Zea mays B6U1E4 (Heat shock cognate 70 kDa protein 2)

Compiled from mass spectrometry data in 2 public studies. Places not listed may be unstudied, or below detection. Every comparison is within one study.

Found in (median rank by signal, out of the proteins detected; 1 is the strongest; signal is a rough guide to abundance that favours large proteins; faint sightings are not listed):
- embryo | rank 75 of 1700 (1 study)
- callus | rank 160 of 1400 (1 study)
- root | rank 1500 of 5200 (1 study)

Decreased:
- callus induced from mature embryo (one month) vs mature embryo [callus induced in culture from mature zygotic embryos of maize Tuxpeño VS-535 vs mature zygotic embryos of maize Tuxpeño VS-535]: 1.5-fold (n=3)